# Bcdin3d – RNA 5'-monophosphate methyltransferase, Mus musculus [Q91YP1]

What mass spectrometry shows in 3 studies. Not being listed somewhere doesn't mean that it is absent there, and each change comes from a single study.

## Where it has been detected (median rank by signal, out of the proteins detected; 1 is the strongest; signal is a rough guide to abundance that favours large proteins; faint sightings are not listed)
B cells: rank 5200 of 7500 (1 study)

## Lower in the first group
activated vs naive [primary B cells from mouse lymph nodes]: 2.9-fold (n=3)
HDAC1 knockout vs wild type, under classical Th2 polarisation [in vitro polarised CD4+ T cells from spleen and lymph nodes of mice]: 1.5-fold (n=4)